Aedes aegypti AAEL002178 unspecified product

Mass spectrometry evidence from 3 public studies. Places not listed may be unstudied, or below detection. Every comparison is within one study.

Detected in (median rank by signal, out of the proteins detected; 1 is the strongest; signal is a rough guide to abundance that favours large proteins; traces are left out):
* midgut	no. 340 of 2900 (1 study)
* hemolymph	no. 740 of 1100 (1 study)

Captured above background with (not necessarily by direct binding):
* anti-GFP (Loqs-GFP) pull-down vs blocked-bead control, in Loqs-PA-GFP-expressing Aag2 cells infected with dengue virus 2: 18-fold (n=3)